== PA0400, Probable cystathionine gamma-lyase, Pseudomonas aeruginosa ==

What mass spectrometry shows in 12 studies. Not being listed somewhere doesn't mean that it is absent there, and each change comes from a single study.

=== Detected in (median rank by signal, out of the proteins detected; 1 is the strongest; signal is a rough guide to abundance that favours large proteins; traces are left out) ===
  cultured cells; #270 of 2800 (9 studies, middle half 200 to 640)
  cultured cells (Pseudomonas aeruginosa with Pseudomonas phage WCHPA-P1); #310 of 3400 (1 study)
  cultured cells (Pseudomonas aeruginosa with Pseudomonas phage phiKZ); #870 of 3000 (2 studies, 430 to 1300)
  intracellular in epithelial cells (Pseudomonas aeruginosa with Homo sapiens); #1100 of 4200 (1 study)

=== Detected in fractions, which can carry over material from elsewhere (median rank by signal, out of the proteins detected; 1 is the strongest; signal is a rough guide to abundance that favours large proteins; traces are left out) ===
  cultured cells, soluble fraction; #630 of 2200 (1 study)

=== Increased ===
  Pseudomonas aeruginosa cultured in LB medium to early stationary phase; oxaborole-resistant mutant 5 vs wild type: 1.5-fold (n=4)
  Pseudomonas aeruginosa cultured in LB medium to early stationary phase; oxaborole-resistant mutant 10 vs wild type: 1.6-fold (n=4)
  Pseudomonas aeruginosa cultured in LB medium to early stationary phase; oxaborole-resistant mutant 11 vs wild type: 1.7-fold (n=4)